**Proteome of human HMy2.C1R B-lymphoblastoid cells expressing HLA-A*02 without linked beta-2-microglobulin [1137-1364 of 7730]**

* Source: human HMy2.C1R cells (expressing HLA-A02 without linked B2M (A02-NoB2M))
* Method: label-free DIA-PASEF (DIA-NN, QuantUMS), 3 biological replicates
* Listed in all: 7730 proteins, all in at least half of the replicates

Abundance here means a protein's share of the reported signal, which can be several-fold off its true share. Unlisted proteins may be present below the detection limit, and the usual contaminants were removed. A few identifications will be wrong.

| rank | gene | protein | amount (%) |
| --- | --- | --- | --- |
| 1137 | ARL6IP5 | PRA1 family protein 3 | 0.018 |
| 1138 | ERO1A | ERO1-like protein alpha | 0.018 |
| 1139 | NDUFS3 | NADH dehydrogenase [ubiquinone] iron-sulfur protein 3, mitochondrial | 0.018 |
| 1140 | LSM14A | Protein LSM14 homolog A | 0.018 |
| 1141 | TFAM | Transcription factor A, mitochondrial | 0.018 |
| 1142 | HLA-DPA1 | HLA class II histocompatibility antigen, DP alpha 1 chain | 0.018 |
| 1143 | CYTH1 | Cytohesin-1 | 0.018 |
| 1144 | TMEM205 | Transmembrane protein 205 | 0.018 |
| 1145 | NNT | NAD(P) transhydrogenase, mitochondrial | 0.018 |
| 1146 | ALDH16A1 | Aldehyde dehydrogenase family 16 member A1 | 0.018 |
| 1147 | NSDHL | Sterol-4-alpha-carboxylate 3-dehydrogenase, decarboxylating | 0.018 |
| 1148 | MTA1 | Metastasis-associated protein MTA1 | 0.018 |
| 1149 | RSU1 | Ras suppressor protein 1 | 0.018 |
| 1150 | DCTD | Deoxycytidylate deaminase | 0.018 |
| 1151 | LAMP2 | Lysosome-associated membrane glycoprotein 2 | 0.018 |
| 1152 | BLVRB | Flavin reductase (NADPH) | 0.018 |
| 1153 | DNMT1 | DNA (cytosine-5)-methyltransferase 1 | 0.018 |
| 1154 | PYCR2 | Pyrroline-5-carboxylate reductase 2 | 0.018 |
| 1155 | RAB8B | Ras-related protein Rab-8B | 0.018 |
| 1156 | DDX19A | ATP-dependent RNA helicase DDX19A | 0.018 |
| 1157 | EBP | 3-beta-hydroxysteroid-Delta(8),Delta(7)-isomerase | 0.018 |
| 1158 | ALDH1B1 | Aldehyde dehydrogenase X, mitochondrial | 0.018 |
| 1159 | NTPCR | Cancer-related nucleoside-triphosphatase | 0.018 |
| 1160 | UTP25 | U3 small nucleolar RNA-associated protein 25 homolog | 0.018 |
| 1161 | PFDN2 | Prefoldin subunit 2 | 0.018 |
| 1162 | ESYT1 | Extended synaptotagmin-1 | 0.018 |
| 1163 | EIF2S3 | Eukaryotic translation initiation factor 2 subunit 3 | 0.018 |
| 1164 | PKN1 | Serine/threonine-protein kinase N1 | 0.018 |
| 1165 | FKBP5 | Peptidyl-prolyl cis-trans isomerase FKBP5 | 0.018 |
| 1166 | AP1B1 | AP-1 complex subunit beta-1 | 0.018 |
| 1167 | U2SURP | U2 snRNP-associated SURP motif-containing protein | 0.018 |
| 1168 | H2AC4/H2AC25/H2AC6 | Histone H2A type 1-B/E | 0.018 |
| 1169 | ADK | Adenosine kinase | 0.018 |
| 1170 | EBNA1BP2 | Probable rRNA-processing protein EBP2 | 0.018 |
| 1171 | PSAP | Prosaposin | 0.018 |
| 1172 | DHFR | Dihydrofolate reductase | 0.018 |
| 1173 | EXOC2 | Exocyst complex component 2 | 0.018 |
| 1174 | CPSF3 | Cleavage and polyadenylation specificity factor subunit 3 | 0.018 |
| 1175 | PRMT9 | Protein arginine N-methyltransferase 9 | 0.018 |
| 1176 | FLYWCH2 | FLYWCH family member 2 | 0.018 |
| 1177 | DRG2 | Developmentally-regulated GTP-binding protein 2 | 0.018 |
| 1178 | APOBEC3F | DNA dC->dU-editing enzyme APOBEC-3F | 0.018 |
| 1179 | WDR43 | WD repeat-containing protein 43 | 0.018 |
| 1180 | PCNP | PEST proteolytic signal-containing nuclear protein | 0.018 |
| 1181 | HK1 | Hexokinase-1 | 0.017 |
| 1182 | ATAD3B | ATPase family AAA domain-containing protein 3B | 0.017 |
| 1183 | DNAJB1 | DnaJ homolog subfamily B member 1 | 0.017 |
| 1184 | SSRP1 | FACT complex subunit SSRP1 | 0.017 |
| 1185 | PNN | Pinin | 0.017 |
| 1186 | CHD4 | Chromodomain-helicase-DNA-binding protein 4 | 0.017 |
| 1187 | RPL39/RPL39P5 | Large ribosomal subunit protein eL39 | 0.017 |
| 1188 | MED16 | Mediator of RNA polymerase II transcription subunit 16 | 0.017 |
| 1189 | PSMD4 | 26S proteasome non-ATPase regulatory subunit 4 | 0.017 |
| 1190 | MAPK1 | Mitogen-activated protein kinase 1 | 0.017 |
| 1191 | APMAP | Adipocyte plasma membrane-associated protein | 0.017 |
| 1192 | ATOX1 | Copper transport protein ATOX1 | 0.017 |
| 1193 | CROCC | Rootletin | 0.017 |
| 1194 | XPO5 | Exportin-5 | 0.017 |
| 1195 | SEPHS1 | Selenide, water dikinase 1 | 0.017 |
| 1196 | UBXN1 | UBX domain-containing protein 1 | 0.017 |
| 1197 | PLEK | Pleckstrin | 0.017 |
| 1198 | SAP18 | Histone deacetylase complex subunit SAP18 | 0.017 |
| 1199 | ARMC1 | Armadillo repeat-containing protein 1 | 0.017 |
| 1200 | PEA15 | Astrocytic phosphoprotein PEA-15 | 0.017 |
| 1201 | DAD1 | Dolichyl-diphosphooligosaccharide--protein glycosyltransferase subunit DAD1 | 0.017 |
| 1202 | OTUB1 | Ubiquitin thioesterase OTUB1 | 0.017 |
| 1203 | SMARCD1 | SWI/SNF-related matrix-associated actin-dependent regulator of chromatin subfamily D member 1 | 0.017 |
| 1204 | HSPA1A/HSPA1B | Heat shock 70 kDa protein 1A | 0.017 |
| 1205 | GORASP2 | Golgi reassembly-stacking protein 2 | 0.017 |
| 1206 | CNPY3 | Protein canopy homolog 3 | 0.017 |
| 1207 | ATP6V1A | V-type proton ATPase catalytic subunit A | 0.017 |
| 1208 | RAVER1 | Ribonucleoprotein PTB-binding 1 | 0.017 |
| 1209 | EIF3J | Eukaryotic translation initiation factor 3 subunit J | 0.017 |
| 1210 | SOAT1 | Sterol O-acyltransferase 1 | 0.017 |
| 1211 | MGST2 | Microsomal glutathione S-transferase 2 | 0.017 |
| 1212 | SRSF4 | Serine/arginine-rich splicing factor 4 | 0.017 |
| 1213 | ARAP1 | Arf-GAP with Rho-GAP domain, ANK repeat and PH domain-containing protein 1 | 0.017 |
| 1214 | PRPF6 | Pre-mRNA-processing factor 6 | 0.017 |
| 1215 | CNBP | CCHC-type zinc finger nucleic acid binding protein | 0.017 |
| 1216 | PFDN6 | Prefoldin subunit 6 | 0.017 |
| 1217 | G3BP2 | Ras GTPase-activating protein-binding protein 2 | 0.017 |
| 1218 | SEC31A | Protein transport protein Sec31A | 0.017 |
| 1219 | SEC63 | Translocation protein SEC63 homolog | 0.017 |
| 1220 | COMT | Catechol O-methyltransferase | 0.017 |
| 1221 | STK10 | Serine/threonine-protein kinase 10 | 0.017 |
| 1222 | RNPEP | Aminopeptidase B | 0.017 |
| 1223 | INPP5D | Phosphatidylinositol 3,4,5-trisphosphate 5-phosphatase 1 | 0.017 |
| 1224 | PUS1 | Pseudouridylate synthase 1 homolog | 0.017 |
| 1225 | GNB2 | Guanine nucleotide-binding protein G(I)/G(S)/G(T) subunit beta-2 | 0.017 |
| 1226 | KIF5B | Kinesin-1 heavy chain | 0.017 |
| 1227 | SERPINB9 | Serpin B9 | 0.017 |
| 1228 | APOBEC3G | DNA dC->dU-editing enzyme APOBEC-3G | 0.017 |
| 1229 | DDRGK1 | DDRGK domain-containing protein 1 | 0.017 |
| 1230 | NCF4 | Neutrophil cytosol factor 4 | 0.017 |
| 1231 | DNAJA2 | DnaJ homolog subfamily A member 2 | 0.017 |
| 1232 | PDE12 | 2',5'-phosphodiesterase 12 | 0.017 |
| 1233 | NDUFS2 | NADH dehydrogenase [ubiquinone] iron-sulfur protein 2, mitochondrial | 0.017 |
| 1234 | MRE11 | Double-strand break repair protein MRE11 | 0.017 |
| 1235 | BRK1 | Protein BRICK1 | 0.017 |
| 1236 | ZPR1 | Zinc finger protein ZPR1 | 0.017 |
| 1237 | EIF1AX | Eukaryotic translation initiation factor 1A, X-chromosomal | 0.017 |
| 1238 | RNH1 | Ribonuclease inhibitor | 0.017 |
| 1239 | OGA | Protein O-GlcNAcase | 0.017 |
| 1240 | NSFL1C | NSFL1 cofactor p47 | 0.017 |
| 1241 | RO60 | RNA-binding protein RO60 | 0.017 |
| 1242 | PRPF31 | U4/U6 small nuclear ribonucleoprotein Prp31 | 0.017 |
| 1243 | STT3B | Dolichyl-diphosphooligosaccharide--protein glycosyltransferase subunit STT3B | 0.017 |
| 1244 | QARS1 | Glutamine--tRNA ligase | 0.017 |
| 1245 | PSMG1 | Proteasome assembly chaperone 1 | 0.017 |
| 1246 | ACTL6A | Actin-like protein 6A | 0.017 |
| 1247 | PRKCB | Protein kinase C beta type | 0.017 |
| 1248 | SRPRA | Signal recognition particle receptor subunit alpha | 0.017 |
| 1249 | CBX5 | Chromobox protein homolog 5 | 0.017 |
| 1250 | PRPF40A | Pre-mRNA-processing factor 40 homolog A | 0.017 |
| 1251 | AP2B1 | AP-2 complex subunit beta | 0.017 |
| 1252 | MVD | Diphosphomevalonate decarboxylase | 0.017 |
| 1253 | MRPS23 | Small ribosomal subunit protein mS23 | 0.017 |
| 1254 | SLC2A1 | Solute carrier family 2, facilitated glucose transporter member 1 | 0.017 |
| 1255 | HSD17B12 | Very-long-chain 3-oxoacyl-CoA reductase | 0.016 |
| 1256 | CCPG1 | Cell cycle progression protein 1 | 0.016 |
| 1257 | UBR4 | E3 ubiquitin-protein ligase UBR4 | 0.016 |
| 1258 | PDCL3 | Phosducin-like protein 3 | 0.016 |
| 1259 | COPG1 | Coatomer subunit gamma-1 | 0.016 |
| 1260 | NIP7 | 60S ribosome subunit biogenesis protein NIP7 homolog | 0.016 |
| 1261 | GRK2 | Beta-adrenergic receptor kinase 1 | 0.016 |
| 1262 | TRAPPC8 | Trafficking protein particle complex subunit 8 | 0.016 |
| 1263 | NAE1 | NEDD8-activating enzyme E1 regulatory subunit | 0.016 |
| 1264 | TRA2A | Transformer-2 protein homolog alpha | 0.016 |
| 1265 | SMC1A | Structural maintenance of chromosomes protein 1A | 0.016 |
| 1266 | CAPRIN1 | Caprin-1 | 0.016 |
| 1267 | FAM98B | Protein FAM98B | 0.016 |
| 1268 | FKBP3 | Peptidyl-prolyl cis-trans isomerase FKBP3 | 0.016 |
| 1269 | SLC25A12 | Electrogenic aspartate/glutamate antiporter SLC25A12, mitochondrial | 0.016 |
| 1270 | CARS1 | Cysteine--tRNA ligase, cytoplasmic | 0.016 |
| 1271 | PRPSAP2 | Phosphoribosyl pyrophosphate synthase-associated protein 2 | 0.016 |
| 1272 | PPP1R7 | Protein phosphatase 1 regulatory subunit 7 | 0.016 |
| 1273 | TRRAP | Transformation/transcription domain-associated protein | 0.016 |
| 1274 | TOP2B | DNA topoisomerase 2-beta | 0.016 |
| 1275 | DNM1L | Dynamin-1-like protein | 0.016 |
| 1276 | VPS26A | Vacuolar protein sorting-associated protein 26A | 0.016 |
| 1277 | DFFA | DNA fragmentation factor subunit alpha | 0.016 |
| 1278 | NOMO1 | BOS complex subunit NOMO1 | 0.016 |
| 1279 | GNB1 | Guanine nucleotide-binding protein G(I)/G(S)/G(T) subunit beta-1 | 0.016 |
| 1280 | M6PR | Cation-dependent mannose-6-phosphate receptor | 0.016 |
| 1281 | SMS | Spermine synthase | 0.016 |
| 1282 | PLAA | Phospholipase A-2-activating protein | 0.016 |
| 1283 | PRMT5 | Protein arginine N-methyltransferase 5 | 0.016 |
| 1284 | TSC1 | Hamartin | 0.016 |
| 1285 | FTSJ3 | pre-rRNA 2'-O-ribose RNA methyltransferase FTSJ3 | 0.016 |
| 1286 | DYNLL1 | Dynein light chain 1, cytoplasmic | 0.016 |
| 1287 | COPS2 | COP9 signalosome complex subunit 2 | 0.016 |
| 1288 | SMU1 | WD40 repeat-containing protein SMU1 | 0.016 |
| 1289 | EIF2B2 | Translation initiation factor eIF2B subunit beta | 0.016 |
| 1290 | RAB21 | Ras-related protein Rab-21 | 0.016 |
| 1291 | NELFCD | Negative elongation factor C/D | 0.016 |
| 1292 | UBA2 | SUMO-activating enzyme subunit 2 | 0.016 |
| 1293 | MYEF2 | Myelin expression factor 2 | 0.016 |
| 1294 | ARHGAP1 | Rho GTPase-activating protein 1 | 0.016 |
| 1295 | TMA16 | Translation machinery-associated protein 16 | 0.016 |
| 1296 | LRRFIP1 | Leucine-rich repeat flightless-interacting protein 1 | 0.016 |
| 1297 | GOSR1 | Golgi SNAP receptor complex member 1 | 0.016 |
| 1298 | STIM1 | Stromal interaction molecule 1 | 0.016 |
| 1299 | HNRNPH2 | Heterogeneous nuclear ribonucleoprotein H2 | 0.016 |
| 1300 | MAGED2 | Melanoma-associated antigen D2 | 0.016 |
| 1301 | TNFRSF8 | Tumor necrosis factor receptor superfamily member 8 | 0.016 |
| 1302 | CISD1 | CDGSH iron-sulfur domain-containing protein 1 | 0.016 |
| 1303 | CKAP5 | Cytoskeleton-associated protein 5 | 0.016 |
| 1304 | GCLM | Glutamate--cysteine ligase regulatory subunit | 0.016 |
| 1305 | GYG1 | Glycogenin-1 | 0.016 |
| 1306 | CDK5 | Cyclin-dependent kinase 5 | 0.016 |
| 1307 | PAFAH1B1 | Platelet-activating factor acetylhydrolase IB subunit beta | 0.016 |
| 1308 | RAB5B | Ras-related protein Rab-5B | 0.016 |
| 1309 | HLA-E | HLA class I histocompatibility antigen, alpha chain E | 0.016 |
| 1310 | COASY | Bifunctional coenzyme A synthase | 0.016 |
| 1311 | DDX47 | Probable ATP-dependent RNA helicase DDX47 | 0.016 |
| 1312 | TSFM | Elongation factor Ts, mitochondrial | 0.016 |
| 1313 | EIF4EBP1 | Eukaryotic translation initiation factor 4E-binding protein 1 | 0.016 |
| 1314 | GSR | Glutathione reductase, mitochondrial | 0.016 |
| 1315 | CDK5RAP3 | CDK5 regulatory subunit-associated protein 3 | 0.016 |
| 1316 | ACTL8 | Actin-like protein 8 | 0.016 |
| 1317 | GABARAPL2 | Gamma-aminobutyric acid receptor-associated protein-like 2 | 0.016 |
| 1318 | NCBP1 | Nuclear cap-binding protein subunit 1 | 0.016 |
| 1319 | NCLN | BOS complex subunit NCLN | 0.016 |
| 1320 | ALG3 | Dol-P-Man:Man(5)GlcNAc(2)-PP-Dol alpha-1,3-mannosyltransferase | 0.016 |
| 1321 | GUSB | Beta-glucuronidase | 0.016 |
| 1322 | TTC1 | Tetratricopeptide repeat protein 1 | 0.016 |
| 1323 | LNPEP | Leucyl-cystinyl aminopeptidase | 0.016 |
| 1324 | ACO1 | Cytoplasmic aconitate hydratase | 0.016 |
| 1325 | UROD | Uroporphyrinogen decarboxylase | 0.016 |
| 1326 | UFD1 | Ubiquitin recognition factor in ER-associated degradation protein 1 | 0.016 |
| 1327 | UBE2H | Ubiquitin-conjugating enzyme E2 H | 0.016 |
| 1328 | AP2S1 | AP-2 complex subunit sigma | 0.016 |
| 1329 | PUDP | Pseudouridine-5'-phosphatase | 0.015 |
| 1330 | GOPC | Golgi-associated PDZ and coiled-coil motif-containing protein | 0.015 |
| 1331 | MRPL49 | Large ribosomal subunit protein mL49 | 0.015 |
| 1332 | SAFB2 | Scaffold attachment factor B2 | 0.015 |
| 1333 | LRBA | Lipopolysaccharide-responsive and beige-like anchor protein | 0.015 |
| 1334 | TUT4 | Terminal uridylyltransferase 4 | 0.015 |
| 1335 | HARS1 | Histidine--tRNA ligase, cytoplasmic | 0.015 |
| 1336 | EIF2S2 | Eukaryotic translation initiation factor 2 subunit 2 | 0.015 |
| 1337 | RCN2 | Reticulocalbin-2 | 0.015 |
| 1338 | API5 | Apoptosis inhibitor 5 | 0.015 |
| 1339 | NCF2 | Neutrophil cytosol factor 2 | 0.015 |
| 1340 | CHLSN | Protein cholesin | 0.015 |
| 1341 | AGK | Acylglycerol kinase, mitochondrial | 0.015 |
| 1342 | SMC3 | Structural maintenance of chromosomes protein 3 | 0.015 |
| 1343 | VKORC1L1 | Vitamin K epoxide reductase complex subunit 1-like protein 1 | 0.015 |
| 1344 | PPP3CC | Serine/threonine-protein phosphatase 2B catalytic subunit gamma isoform | 0.015 |
| 1345 | CELF2 | CUGBP Elav-like family member 2 | 0.015 |
| 1346 | EPB41 | Protein 4.1 | 0.015 |
| 1347 | IK | Protein Red | 0.015 |
| 1348 | DCAF8 | DDB1- and CUL4-associated factor 8 | 0.015 |
| 1349 | UBA5 | Ubiquitin-like modifier-activating enzyme 5 | 0.015 |
| 1350 | DIS3 | Exosome complex exonuclease RRP44 | 0.015 |
| 1351 | NT5C | 5'(3')-deoxyribonucleotidase, cytosolic type | 0.015 |
| 1352 | SEC11C | Signal peptidase complex catalytic subunit SEC11C | 0.015 |
| 1353 | PPP6C | Serine/threonine-protein phosphatase 6 catalytic subunit | 0.015 |
| 1354 | BZW1 | eIF5-mimic protein 2 | 0.015 |
| 1355 | SLC25A11 | Mitochondrial 2-oxoglutarate/malate carrier protein | 0.015 |
| 1356 | CPNE3 | Copine-3 | 0.015 |
| 1357 | DIABLO | Diablo IAP-binding mitochondrial protein | 0.015 |
| 1358 | ARHGAP17 | Rho GTPase-activating protein 17 | 0.015 |
| 1359 | POLR2E | DNA-directed RNA polymerases I, II, and III subunit RPABC1 | 0.015 |
| 1360 | PPID | Peptidyl-prolyl cis-trans isomerase D | 0.015 |
| 1361 | SNRNP40 | U5 small nuclear ribonucleoprotein 40 kDa protein | 0.015 |
| 1362 | NUP54 | Nucleoporin p54 | 0.015 |
| 1363 | TBL3 | Transducin beta-like protein 3 | 0.015 |
| 1364 | QDPR | Dihydropteridine reductase | 0.015 |